# RAN binding protein 9 (RANBP9) in Chlorocebus sabaeus [A0A0D9R5C3]

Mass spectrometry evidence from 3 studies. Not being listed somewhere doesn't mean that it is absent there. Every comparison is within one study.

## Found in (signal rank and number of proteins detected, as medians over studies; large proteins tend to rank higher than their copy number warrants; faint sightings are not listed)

- COS-7 cells  rank 3700 of 7900 (1 study)
- Vero E6 cells  rank 2700 of 4000 (1 study)
- Vero E6 cells (Chlorocebus sabaeus with Severe acute respiratory syndrome coronavirus 2)  rank 4200 of 6100 (1 study)